Cd200r4 (Cell surface glycoprotein CD200 receptor 4) in Mus musculus [Q6XJV4]

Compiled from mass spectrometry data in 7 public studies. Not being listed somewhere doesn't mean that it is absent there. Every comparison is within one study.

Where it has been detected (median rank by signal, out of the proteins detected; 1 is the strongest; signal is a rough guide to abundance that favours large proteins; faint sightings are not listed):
- mast cells [rank 920 of 6600 (1 study)]
- liver-recruited macrophages [rank 2500 of 4600 (1 study)]
- IMG microglial cells [rank 4400 of 7700 (2 studies, 3900 to 5000)]
- BV-2 cells [rank 5600 of 8100 (1 study)]

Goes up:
- membrane fraction of bone marrow cells from INR leukemic mice co-cultured with bone marrow endothelial cells | Compound 27 Elovl1 inhibitor (7 days) vs vehicle | 2.1x (n=3)
- macrophages differentiated in culture from mouse Hoxb8 progenitors with M-CSF | LPS (100 ng/ml, 24 h) vs untrained | 2x (n=4)
- macrophages differentiated in culture from mouse Hoxb8 progenitors with M-CSF | poly(I:C) (10 µg/ml, 24 h) vs untrained | 3.5x (n=4)

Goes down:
- immortalized adult-derived mouse microglial (IMG) cells | LPS (24 h) vs untreated, in wild type cells | 2.5x (n=3)
- immortalized adult-derived mouse microglial (IMG) cells | LPS (24 h) vs untreated, in Kdm5b knockout cells | 3.2x (n=3)